## TAF4 TATA-box binding protein associated factor 4 in Chlorocebus sabaeus

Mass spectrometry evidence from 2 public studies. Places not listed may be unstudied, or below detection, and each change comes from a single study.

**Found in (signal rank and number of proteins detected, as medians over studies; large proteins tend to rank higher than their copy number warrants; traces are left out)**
Vero E6 cells (Chlorocebus sabaeus with Severe acute respiratory syndrome coronavirus 2) [no. 3700 of 6100 (1 study)]
Vero E6 cells [no. 3900 of 6100 (1 study)]
COS-7 cells [no. 5000 of 7900 (1 study)]